# At4g20330, Transcription initiation factor IIE subunit beta, Arabidopsis thaliana [AT4G20330]

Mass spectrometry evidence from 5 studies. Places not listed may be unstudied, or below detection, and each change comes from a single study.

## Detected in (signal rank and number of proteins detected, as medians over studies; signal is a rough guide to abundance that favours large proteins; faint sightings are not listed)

- whole plant | rank 3200 of 10000 (1 study)

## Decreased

- nitrogen starvation vs control with nitrogen — Arabidopsis thaliana Col-0 plants — 1.7× (n=4)
- nitrogen starvation vs control with nitrogen, in atg5 knockout — Arabidopsis thaliana plants — 2.6× (n=4)
- nitrogen starvation vs control with nitrogen, in atg7 knockout — Arabidopsis thaliana plants — 2.2× (n=4)

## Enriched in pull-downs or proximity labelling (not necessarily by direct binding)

- GBPL3-TurboID-3HA pull-down vs wild-type control pull-down — streptavidin pull-downs from biotin-treated 7-day-old Arabidopsis thaliana seedlings — 5.2× (n=2)
- ACINUS-TurboID vs TurboID-YFP control — streptavidin pull-downs from 10-day-old Arabidopsis thaliana seedlings — 6.8× (n=3)
- ACINUSΔRSB-TurboID vs TurboID-YFP control — streptavidin pull-downs from 10-day-old Arabidopsis thaliana seedlings — 2.9× (n=3)
- CRWN3-TurboID pull-down vs wild-type control — streptavidin pull-downs from one-week-old Arabidopsis thaliana seedlings — quantified only in CRWN3 bait (n=3)